Proteins of mechanical injury-induced cysts of the hydrozoan Turritopsis sp. (rows 1–225 of 451)

Turritopsis is a hydrozoan cnidarian that can reverse its life cycle. After injury its tissue collapses into a dormant cyst, which later sends out stolons that regrow a polyp colony. Here whole cysts formed after mechanical injury were digested and analysed by label-free LC-MS/MS. Because no Turritopsis reference proteome was used, proteins are named after their closest matches in Hydra, human and other species.

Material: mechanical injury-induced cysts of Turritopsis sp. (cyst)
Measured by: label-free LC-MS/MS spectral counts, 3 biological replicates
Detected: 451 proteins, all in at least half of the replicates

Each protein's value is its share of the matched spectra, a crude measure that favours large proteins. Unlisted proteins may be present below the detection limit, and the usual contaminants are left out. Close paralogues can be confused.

| symbol | accession | protein | organism | share (%) |
| --- | --- | --- | --- | --- |
| LOC100206987 | A0ABM4CBR8 | Actin, non-muscle 6.2-like | Hydra vulgaris | 5.8 |
| TUBB4B | P68371 | Tubulin beta-4B chain | Homo sapiens | 3.6 |
| HIST1H4A | T2MF46 | Histone H4 | Hydra vulgaris | 2 |
| TUBA1C | Q9BQE3 | Tubulin alpha-1C chain | Homo sapiens | 1.8 |
| LOC136086702 | A0ABM4CT17 | Heat shock protein HSP 90-alpha-like | Hydra vulgaris | 1.7 |
| HIST1H2BL | T2M768 | Histone H2B | Hydra vulgaris | 1.6 |
| ATP5B | T2MHV8 | ATP synthase subunit beta | Hydra vulgaris | 1.5 |
| CLTC | T2MEN5 | Clathrin heavy chain | Hydra vulgaris | 1.3 |
| HSPA5 | T2MH41 | Endoplasmic reticulum chaperone BIP | Hydra vulgaris | 1.3 |
| UBA52 | P62987 | Ubiquitin-ribosomal protein eL40 fusion protein | Homo sapiens | 1.1 |
| ATP5A1 | T2MGZ6 | ATP synthase subunit alpha | Hydra vulgaris | 1.1 |
| LOC136080775 | A0ABM4BXJ8 | Sodium/potassium-transporting ATPase subunit alpha | Hydra vulgaris | 1 |
| MYH6 | T2MHH5 | Myosin-6 | Hydra vulgaris | 1 |
| EGW08_016007 | A0A433T3X5 | ADP/ATP translocase | Elysia chlorotica | 0.98 |
| RAB1A | T2MEK8 | Ras-related protein Rab-1A | Hydra vulgaris | 0.98 |
| VCP | T2MFM1 | vesicle-fusing ATPase | Hydra vulgaris | 0.91 |
| RAB2A | T2MEF6 | Ras-related protein Rab-2A | Hydra vulgaris | 0.9 |
| LOC100207631 | A0ABM4CBJ4 | Myosin-10 | Hydra vulgaris | 0.78 |
| HSPD1 | T2MHJ7 | 60 kDa heat shock protein,mitochondrial | Hydra vulgaris | 0.74 |
| EEF1A1 | P68104 | Elongation factor 1-alpha 1 | Homo sapiens | 0.72 |
| RPS5 | T2MF84 | 40S ribosomal protein S5 | Hydra vulgaris | 0.71 |
| RPS3 | T2MGJ4 | 40S ribosomal protein S3 | Hydra vulgaris | 0.71 |
| HSPA8 | P11142 | Heat shock cognate 71 kDa protein | Homo sapiens | 0.68 |
| LOC100202475 | A0ABM4DIH6 | Ras-related protein Rab-7a isoform X2 | Hydra vulgaris | 0.67 |
| LOC100203841 | A0ABM4DLH9 | Adenosylhomocysteinase | Hydra vulgaris | 0.63 |
| ATP6V1B2 | T2MH44 | Vacuolar proton pump subunit B | Hydra vulgaris | 0.62 |
| LOC100205111 | A0ABM4BR33 | Polyadenylate-binding protein 4-like | Hydra vulgaris | 0.6 |
| ARF1 | T2MEB5 | ADP-ribosylation factor | Hydra vulgaris | 0.58 |
| RHOA | P61586 | Transforming protein RhoA | Homo sapiens | 0.54 |
| LOC100203942 | A0ABM4BFF2 | Ras-related protein Rab-14 | Hydra vulgaris | 0.53 |
| MAP1LC3C | T2M644 | Microtubule-associated proteins 1A/1B light chain 3C | Hydra vulgaris | 0.5 |
| EEF2 | T2MHF1 | Elongation factor 2 | Hydra vulgaris | 0.5 |
| LOC100214847 | A0ABM4B4K1 | Guanine nucleotide-binding protein G(I)/G(S)/G(T) subunit beta-1 isoform X2 | Hydra vulgaris | 0.49 |
| RAP1B | T2MET6 | small monomeric GTPase | Hydra vulgaris | 0.47 |
| HSP90B1 | T2MGW5 | Endoplasmin | Hydra vulgaris | 0.47 |
| LOC100214022 | A0ABM4BIJ6 | Calmodulin-A | Hydra vulgaris | 0.47 |
| TUBA3C | P0DPH7 | Tubulin alpha-3C chain | Homo sapiens | 0.46 |
| IDH2 | T2MFK0 | isocitrate dehydrogenase (NADP(+)) | Hydra vulgaris | 0.46 |
| ACTN1 | T2MHI5 | Alpha-actinin | Hydra vulgaris | 0.45 |
| RACK1 | Q25189 | Small ribosomal subunit protein RACK1 | Hydra vulgaris | 0.43 |
| LOC100203010 | A0ABM4C6D1 | Calreticulin | Hydra vulgaris | 0.43 |
| LOC100206373 | A0ABM4C5K4 | Filamin-B isoform X1 | Hydra vulgaris | 0.43 |
| CDC42 | T2MEG1 | Cell division control protein 42 homolog | Hydra vulgaris | 0.43 |
| RPL19 | T2MEC2 | Ribosomal protein L19 | Hydra vulgaris | 0.41 |
| LOC100202353 | A0ABM4BMY5 | Uncharacterized protein LOC100202353 isoform X3 | Hydra vulgaris | 0.4 |
| PPP2CB | T2ME59 | Serine/threonine-protein phosphatase | Hydra vulgaris | 0.4 |
| ATP6V1A | P38606 | V-type proton ATPase catalytic subunit A | Homo sapiens | 0.38 |
| DDX39B | T2MDK8 | RNA helicase | Hydra vulgaris | 0.38 |
| LOC100212336 | Q8I821 | 14-3-3 protein B | Hydra vulgaris | 0.38 |
| RPS18 | T2MEP2 | Small ribosomal subunit protein uS13 | Hydra vulgaris | 0.37 |
| RAB11A | T2ME66 | Ras-related protein Rab-11A | Hydra vulgaris | 0.37 |
| LOC100208095 | A0ABM4BTJ3 | Large ribosomal subunit protein uL30 isoform X2 | Hydra vulgaris | 0.37 |
| RAS2 | P38976 | Ras-like protein RAS2 | Hydra vulgaris | 0.37 |
| LOC100199310 | A0ABM4CP46 | Flotillin-2 isoform X2 | Hydra vulgaris | 0.37 |
| atpD | A0AAQ3AZV4 | ATP synthase subunit beta | Vibrio campbellii | 0.37 |
| EIF4A2 | T2MDB0 | RNA helicase | Hydra vulgaris | 0.35 |
| COPA | T2MF57 | Coatomer subunit alpha | Hydra vulgaris | 0.34 |
| PHB2 | T2M694 | Prohibitin | Hydra vulgaris | 0.34 |
| DDX3X | T2MJR9 | RNA helicase | Hydra vulgaris | 0.34 |
| BHMT | Q93088 | Betaine--homocysteine S-methyltransferase 1 | Homo sapiens | 0.33 |
| LOC100207702 | A0ABM4D889 | proton-translocating NAD(P)(+) transhydrogenase | Hydra vulgaris | 0.33 |
| COPB2 | T2MFN3 | Coatomer subunit beta' | Hydra vulgaris | 0.33 |
| SLC25A3 | Q00325 | Solute carrier family 25 member 3 | Homo sapiens | 0.32 |
| LOC100207482 | A0ABM4CGU3 | Talin-2 isoform X5 | Hydra vulgaris | 0.32 |
| RPS28 | T2MEL5 | Small ribosomal subunit protein eS28 | Hydra vulgaris | 0.31 |
| PRPF8 | T2MB89 | Pre-mRNA-processing-splicing factor 8 | Hydra vulgaris | 0.31 |
| EGW08_008222 | A0A433TR48 | vesicle-fusing ATPase | Elysia chlorotica | 0.31 |
| RPS17L | T2MGL9 | Small ribosomal subunit protein eS17 | Hydra vulgaris | 0.31 |
| HPCAL1 | T2MFY6 | Hippocalcin-like protein 1 | Hydra vulgaris | 0.31 |
| RPS14 | P62263 | Small ribosomal subunit protein uS11 | Homo sapiens | 0.31 |
| ATP1A1 | P05023 | Sodium/potassium-transporting ATPase subunit alpha-1 | Homo sapiens | 0.31 |
| RPS16 | T2MF98 | Small ribosomal subunit protein uS9 | Hydra vulgaris | 0.3 |
| PHB | T2MGM4 | Prohibitin | Hydra vulgaris | 0.3 |
| RPL8 | T2MEK4 | Large ribosomal subunit protein uL2 | Hydra vulgaris | 0.3 |
| LOC100202029 | A0ABM4BTS4 | Dolichyl-diphosphooligosaccharide--protein glycosyltransferase subunit STT3A | Hydra vulgaris | 0.29 |
| LOC100210869 | A0ABM4BKY8 | T-complex protein 1 subunit eta | Hydra vulgaris | 0.29 |
| HSPA9 | T2MFJ1 | Stress-70 protein, mitochondrial | Hydra vulgaris | 0.28 |
| RPSA | T2MHR1 | Small ribosomal subunit protein uS2 | Hydra vulgaris | 0.28 |
| atpA | A0ABY5IFS6 | ATP synthase subunit alpha | Vibrio campbellii | 0.28 |
| CAPN9 | T2MJ45 | Calpain-9 | Hydra vulgaris | 0.28 |
| SEPT9 | T2M3N8 | Septin-9 | Hydra vulgaris | 0.28 |
| LOC100200475 | A0ABM4D2M6 | Protein transport protein Sec61 subunit alpha | Hydra vulgaris | 0.28 |
| ACTR3 | T2MEW2 | Actin-related protein 3 | Hydra vulgaris | 0.28 |
| RPS3A | T2MEV4 | 40S ribosomal protein S3a | Hydra vulgaris | 0.28 |
| REH74_006370 | A0ACC7R7I9 | TonB-dependent receptor | Vibrio campbellii | 0.27 |
| LOC100210600 | A0ABM4B7A2 | 26S proteasome regulatory subunit 10B isoform X2 | Hydra vulgaris | 0.27 |
| RPS13 | T2MF30 | Small ribosomal subunit protein uS15 | Hydra vulgaris | 0.27 |
| RPL17 | T2MGR0 | Large ribosomal subunit protein uL22 | Hydra vulgaris | 0.27 |
| gap | A0AAE9N188 | Glyceraldehyde-3-phosphate dehydrogenase | Vibrio campbellii | 0.26 |
| ACTR2 | T2MFE1 | Actin-related protein 2 | Hydra vulgaris | 0.25 |
| LOC100204484 | A0ABM4C2B3 | Myosin regulatory light chain 12B | Hydra vulgaris | 0.25 |
| LOC100198918 | A0ABM4CTA6 | T-complex protein 1 subunit epsilon | Hydra vulgaris | 0.25 |
| SEPT6 | T2MDI5 | Septin-6 | Hydra vulgaris | 0.25 |
| GLUD1 | T2MH20 | Glutamate dehydrogenase | Hydra vulgaris | 0.25 |
| RPS23 | T2MF85 | Small ribosomal subunit protein uS12 | Hydra vulgaris | 0.25 |
| LOC100203914 | A0ABM4CNC7 | AP complex subunit beta | Hydra vulgaris | 0.24 |
| RPL13 | T2MGX7 | Large ribosomal subunit protein eL13 | Hydra vulgaris | 0.24 |
| PCK2 | T2MC88 | phosphoenolpyruvate carboxykinase (GTP) | Hydra vulgaris | 0.24 |
| FLOT1 | T2MHI3 | Flotillin-1 | Hydra vulgaris | 0.23 |
| LOC100201630 | A0ABM4DB32 | Aldehyde dehydrogenase, mitochondrial isoform X2 | Hydra vulgaris | 0.22 |
| RPL9 | T2MGQ9 | Large ribosomal subunit protein uL6 | Hydra vulgaris | 0.22 |
| RPL10 | T2MGW4 | 60S ribosomal protein L10 | Hydra vulgaris | 0.22 |
| LOC100210215 | A0ABM4BQB6 | Succinate dehydrogenase [ubiquinone] flavoprotein subunit, mitochondrial | Hydra vulgaris | 0.22 |
| RPL4 | T2MGG1 | 60S ribosomal protein L4 | Hydra vulgaris | 0.22 |
| REH74_001420 | A0ACC7R397 | Peroxiredoxin C | Vibrio campbellii | 0.21 |
| RPL3 | P39023 | Large ribosomal subunit protein uL3 | Homo sapiens | 0.21 |
| HSDL2 | T2MB56 | Hydroxysteroid dehydrogenase-like protein 2 | Hydra vulgaris | 0.21 |
| RPS3 | P23396 | Small ribosomal subunit protein uS3 | Homo sapiens | 0.21 |
| TUFM | T2MFY5 | Elongation factor Tu | Hydra vulgaris | 0.21 |
| fusA_1 | A0A085QCX5 | Elongation factor G | Vibrio cholerae | 0.21 |
| REH74_007095 | A0ACC7RAE4 | Porin | Vibrio campbellii | 0.2 |
| PSMC3 | T2MH90 | 26S protease regulatory subunit 6A | Hydra vulgaris | 0.19 |
| MAT1A | Q00266 | S-adenosylmethionine synthase isoform type-1 | Homo sapiens | 0.19 |
| EGW08_001689 | A0A433U9N6 | 40S ribosomal protein S25 | Elysia chlorotica | 0.19 |
| ATP2 | P00830 | ATP synthase subunit beta, mitochondrial | Saccharomyces cerevisiae | 0.19 |
| ACADM | T2MH23 | medium-chain acyl-CoA dehydrogenase | Hydra vulgaris | 0.19 |
| ALDH6A1 | T2ME72 | methylmalonate-semialdehyde dehydrogenase (CoA acylating) | Hydra vulgaris | 0.19 |
| CS | T2MHN7 | Citrate synthase | Hydra vulgaris | 0.19 |
| PRDX4 | T2ME82 | thioredoxin-dependent peroxiredoxin | Hydra vulgaris | 0.19 |
| SNRPD2 | T2MF62 | Small nuclear ribonucleoprotein Sm D2 | Hydra vulgaris | 0.19 |
| CCT2 | T2MEY3 | T-complex protein 1 subunit beta | Hydra vulgaris | 0.19 |
| RPL26 | T2MFD2 | 60S ribosomal protein L26 | Hydra vulgaris | 0.18 |
| UPF1 | T2M7P2 | Regulator of nonsense transcripts 1 | Hydra vulgaris | 0.18 |
| LOC100211911 | A0ABM4DE29 | Unconventional myosin-Ie isoform X2 | Hydra vulgaris | 0.18 |
| P4HB | P07237 | Protein disulfide-isomerase | Homo sapiens | 0.18 |
| ARPC2 | T2MIZ1 | Arp2/3 complex 34 kDa subunit | Hydra vulgaris | 0.18 |
| rplE | A0ACC7R8C4 | 50S ribosomal protein L5 | Vibrio campbellii | 0.18 |
| GLDC | T2MG37 | Glycine cleavage system P protein | Hydra vulgaris | 0.18 |
| LOC100207629 | A0ABM4BI67 | Sorting nexin-3 | Hydra vulgaris | 0.18 |
| EGW08_011945 | A0A3S0ZL59 | Actin-modulator | Elysia chlorotica | 0.18 |
| MVP | T2MD44 | Major vault protein | Hydra vulgaris | 0.18 |
| PSMC2 | T2MG27 | 26S proteasome regulatory subunit 7 | Hydra vulgaris | 0.18 |
| RPS9 | T2MFP2 | Small ribosomal subunit protein uS4 | Hydra vulgaris | 0.18 |
| RAB5C | T2MEV6 | small monomeric GTPase | Hydra vulgaris | 0.18 |
| rplI | A0ACC7R7Z9 | 50S ribosomal protein L9 | Vibrio campbellii | 0.18 |
| rplB | A0ACC7R3F1 | 50S ribosomal protein L2 | Vibrio campbellii | 0.17 |
| ACTN1 | P12814 | Alpha-actinin-1 | Homo sapiens | 0.16 |
| LOC100206675 | A0ABM4CC11 | Ras-related C3 botulinum toxin substrate 1 isoform X2 | Hydra vulgaris | 0.16 |
| rpsA | A0ACC7RAD9 | 30S ribosomal protein S1 | Vibrio campbellii | 0.16 |
| EGW08_001746 | A0A3S1BSI9 | ATP synthase subunit alpha | Elysia chlorotica | 0.16 |
| ATP1 | P07251 | ATP synthase subunit alpha, mitochondrial | Saccharomyces cerevisiae | 0.16 |
| SNRPD1 | T2MEP4 | Small nuclear ribonucleoprotein Sm D1 | Hydra vulgaris | 0.16 |
| NME2 | Q967H6 | Nucleoside diphosphate kinase | Hydra vulgaris | 0.16 |
| LOC100203379 | A0ABM4BF14 | Large ribosomal subunit protein uL18 | Hydra vulgaris | 0.16 |
| RPS4X | T2MEL2 | 40S ribosomal protein S4 | Hydra vulgaris | 0.16 |
| rpsM | A0ACC7R4Z6 | 30S ribosomal protein S13 | Vibrio campbellii | 0.16 |
| NDUFV1 | P49821 | NADH dehydrogenase [ubiquinone] flavoprotein 1, mitochondrial | Homo sapiens | 0.16 |
| LOC100209561 | A0ABM4CHY0 | 26S proteasome regulatory subunit 4 isoform X2 | Hydra vulgaris | 0.16 |
| LOC100200906 | A0ABM4D1Z1 | calcium/calmodulin-dependent protein kinase | Hydra vulgaris | 0.16 |
| LOC100205236 | A0ABM4D2I1 | Transmembrane 9 superfamily member | Hydra vulgaris | 0.16 |
| ETFB | T2MFJ7 | Electron transfer flavoprotein subunit beta | Hydra vulgaris | 0.16 |
| LOC100203396 | A0ABM4CDD5 | Aconitate hydratase, mitochondrial | Hydra vulgaris | 0.16 |
| RUVBL2 | T2M2P5 | RuvB-like helicase | Hydra vulgaris | 0.16 |
| ACTB | P60709 | Actin, cytoplasmic 1 | Homo sapiens | 0.16 |
| EGW08_009329 | A0A433TN30 | Calcium-transporting ATPase | Elysia chlorotica | 0.16 |
| REH74_009870 | A0ACC7R819 | Amino acid ABC transporter substrate-binding protein | Vibrio campbellii | 0.16 |
| STOM | T2MFZ7 | Erythrocyte band 7 integral membrane protein | Hydra vulgaris | 0.16 |
| RPS12 | T2MGY7 | 40S ribosomal protein S12 | Hydra vulgaris | 0.15 |
| GNB4 | Q9HAV0 | Guanine nucleotide-binding protein subunit beta-4 | Homo sapiens | 0.15 |
| EGW08_001580 | A0A433UA41 | Clathrin heavy chain linker core motif domain-containing protein | Elysia chlorotica | 0.15 |
| LOC100209638 | E0D8Q6 | Nematogalectin-related | Hydra vulgaris | 0.15 |
| ARL8B | T2M504 | ADP-ribosylation factor-like protein 8B | Hydra vulgaris | 0.15 |
| rpsE | A0ACC7R4X1 | 30S ribosomal protein S5 | Vibrio campbellii | 0.15 |
| rpsJ | A0ACC7R3E1 | 30S ribosomal protein S10 | Vibrio campbellii | 0.15 |
| EIF4A3 | T2MGD8 | RNA helicase | Hydra vulgaris | 0.15 |
| AP2M1 | T2M870 | AP-2 complex subunit mu | Hydra vulgaris | 0.15 |
| RAS1 | P51539 | Ras-like protein RAS1 | Hydra vulgaris | 0.15 |
| GDI1 | T2MFU8 | Rab GDP dissociation inhibitor | Hydra vulgaris | 0.15 |
| CCT3 | T2MFI1 | T-complex protein 1 subunit gamma | Hydra vulgaris | 0.15 |
| LOC100209995 | A0ABM4C445 | Serine/arginine-rich splicing factor 6 isoform X2 | Hydra vulgaris | 0.15 |
| PSMD1 | T2M6Z7 | 26S proteasome non-ATPase regulatory subunit 1 | Hydra vulgaris | 0.15 |
| EFTUD2 | T2MDI8 | 116 kDa U5 small nuclear ribonucleoprotein component | Hydra vulgaris | 0.15 |
| EEF2 | P13639 | Elongation factor 2 | Homo sapiens | 0.15 |
| LOC100213598 | A0ABM4CEL2 | RNA helicase | Hydra vulgaris | 0.15 |
| REH74_009700 | A0ACC7R7Y2 | Lpp/OprI family alanine-zipper lipoprotein | Vibrio campbellii | 0.15 |
| SAR1B | T2M2Z2 | small monomeric GTPase | Hydra vulgaris | 0.15 |
| RPL12 | Q9NFW1 | Large ribosomal subunit protein uL11 | Hydra vulgaris | 0.15 |
| CLTC | Q00610 | Clathrin heavy chain 1 | Homo sapiens | 0.15 |
| LOC100202324 | A0ABM4CTK8 | Nucleoside diphosphate kinase | Hydra vulgaris | 0.15 |
| RPN2 | T2MHE3 | Dolichyl-diphosphooligosaccharide--protein glycosyltransferase subunit 2 | Hydra vulgaris | 0.14 |
| RPS15A | P62244 | Small ribosomal subunit protein uS8 | Homo sapiens | 0.13 |
| DYNC1H1 | Q14204 | Cytoplasmic dynein 1 heavy chain 1 | Homo sapiens | 0.13 |
| HYP2 | P23301 | Eukaryotic translation initiation factor 5A-1 | Saccharomyces cerevisiae | 0.13 |
| REH74_000815 | A0ACC7R7X6 | DNA-directed RNA polymerase subunit alpha | Vibrio campbellii | 0.13 |
| LOC100209325 | A0ABM4D2E8 | Dickkopf-related protein 3 | Hydra vulgaris | 0.13 |
| STT3B | T2M9F1 | dolichyl-diphosphooligosaccharide--protein glycotransferase | Hydra vulgaris | 0.13 |
| rplA | A0ACC7RGB7 | 50S ribosomal protein L1 | Vibrio campbellii | 0.13 |
| PDIA3 | T2MGS0 | Protein disulfide-isomerase | Hydra vulgaris | 0.13 |
| VPS35 | T2M7J1 | Vacuolar protein sorting-associated protein 35 | Hydra vulgaris | 0.13 |
| RPL38 | T2ME20 | Large ribosomal subunit protein eL38 | Hydra vulgaris | 0.13 |
| PSMC5 | T2MEB6 | 26S proteasome regulatory subunit 8 | Hydra vulgaris | 0.13 |
| SGK3 | T2M8E7 | Serine/threonine-protein kinase Sgk3 | Hydra vulgaris | 0.13 |
| CALM1 | P0DP23 | Calmodulin-1 | Homo sapiens | 0.13 |
| LOC100203038 | A0ABM4BRS5 | 60S acidic ribosomal protein P0 | Hydra vulgaris | 0.13 |
| H2BC5 | P58876 | Histone H2B type 1-D | Homo sapiens | 0.13 |
| UBE2D2 | T2MEM2 | Ubiquitin-conjugating enzyme E2 D2 | Hydra vulgaris | 0.13 |
| LOC100199161 | A0ABM4CH86 | Small ribosomal subunit protein uS10 | Hydra vulgaris | 0.13 |
| EGW08_018999 | A0A3S1H6J6 | Serine/threonine-protein phosphatase | Elysia chlorotica | 0.13 |
| RAB38 | P57729 | Ras-related protein Rab-38 | Homo sapiens | 0.13 |
| LOC136071919 | A0ABM4BX75 | glutamine--fructose-6-phosphate transaminase (isomerizing) | Hydra vulgaris | 0.13 |
| mdh | A0ACC7R3H7 | Malate dehydrogenase | Vibrio campbellii | 0.13 |
| EGW08_015954 | A0A433T411 | Histidine kinase/HSP90-like ATPase domain-containing protein | Elysia chlorotica | 0.13 |
| LOC100207195 | A0ABM4DIC1 | Proteasome subunit alpha type | Hydra vulgaris | 0.13 |
| RAN | P62826 | GTP-binding nuclear protein Ran | Homo sapiens | 0.13 |
| LOC100197468 | A0ABM4C301 | F-actin-capping protein subunit beta | Hydra vulgaris | 0.12 |
| ACT11 | P53496 | Actin-11 | Arabidopsis thaliana | 0.12 |
| PPP2R1A | T2MGA9 | Serine/threonine-protein phosphatase 2A 65 kDa regulatory subunit A alpha isoform | Hydra vulgaris | 0.12 |
| KRAS | P01116 | GTPase KRas | Homo sapiens | 0.12 |
| Cnvas1 | Q9GV13 | RNA helicase | Hydra vulgaris | 0.12 |
| UBE2N | P61088 | Ubiquitin-conjugating enzyme E2 N | Homo sapiens | 0.12 |
| LOC100204358 | A0ABM4C2U3 | Dolichyl-diphosphooligosaccharide--protein glycosyltransferase 48 kDa subunit | Hydra vulgaris | 0.12 |
| RPL7A | T2MF54 | 60S ribosomal protein L7a | Hydra vulgaris | 0.12 |
| LOC100209405 | A0ABM4CYY8 | methylmalonyl-CoA mutase | Hydra vulgaris | 0.12 |
| LOC100209354 | A0ABM4DNA7 | Septin-7 isoform X4 | Hydra vulgaris | 0.12 |
| EIF2S3 | T2MGF2 | protein-synthesizing GTPase | Hydra vulgaris | 0.12 |
| groL | A0ACC7R916 | Chaperonin GroEL | Vibrio campbellii | 0.12 |
| RPS15 | T2MF39 | 40S ribosomal protein S15 | Hydra vulgaris | 0.12 |
| CCT6A | T2MFY4 | T-complex protein 1 subunit zeta | Hydra vulgaris | 0.12 |
| LOC100209323 | A0ABM4D8I4 | Calcium-transporting ATPase | Hydra vulgaris | 0.12 |
| PSMB5 | T2MGD9 | Proteasome subunit beta | Hydra vulgaris | 0.12 |
| LOC100214064 | A0S5V6 | RAS related GTP-binding protein RAB10 | Hydra vulgaris | 0.12 |
| TCP1 | P17987 | T-complex protein 1 subunit alpha | Homo sapiens | 0.12 |
| rpoB | A0AAE9MXU9 | DNA-directed RNA polymerase subunit beta | Vibrio campbellii | 0.12 |
| rplU | A0ACC7R4V1 | 50S ribosomal protein L21 | Vibrio campbellii | 0.12 |
| RPL34 | P49207 | Large ribosomal subunit protein eL34 | Homo sapiens | 0.12 |

The most abundant proteins are core cellular machinery: actin, tubulins, histones H4 and H2B, Hsp90, BiP, ATP synthase subunits and ribosomal proteins. Values are each protein's share of all spectral counts, not absolute amounts. Gene names such as MYH6 are inherited from vertebrate homologs and say nothing about tissue type in a cnidarian.